# Dual specificity phosphatase Cdc25 (CDC25) in Arabidopsis thaliana

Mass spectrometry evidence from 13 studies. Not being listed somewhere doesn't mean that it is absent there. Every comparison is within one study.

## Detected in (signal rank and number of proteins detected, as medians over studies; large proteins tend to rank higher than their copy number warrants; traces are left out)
• whole plant; no. 2100 of 7300 (2 studies, 1900 to 2300)
• seedling; no. 3600 of 6000 (6 studies, 2200 to 4100)
• root; no. 4200 of 7600 (3 studies, 2800 to 5000)

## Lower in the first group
• pNHP1 line vs wild type, in leaves of 28-day-old Arabidopsis thaliana plants: 1.6-fold (n=3)
• nitrogen starvation vs control with nitrogen, in Arabidopsis thaliana Col-0 plants: 1.8-fold (n=4)

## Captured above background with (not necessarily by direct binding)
• YFP-RH3 pull-down vs untransformed control, Pst DC3000 hrcC- inoculated, in anti-GFP pull-downs from leaves of adult Arabidopsis thaliana plants inoculated with Pseudomonas syringae pv. tomato DC3000 hrcC-: quantified only in RH3 hrcC- (n=3)
• YFP-RH3 pull-down vs untransformed control, Pst DC3000 (HopZ1a) inoculated, in anti-GFP pull-downs from leaves of adult Arabidopsis thaliana plants inoculated with Pseudomonas syringae pv. tomato DC3000 (HopZ1a): quantified only in RH3 HopZ1a (n=3)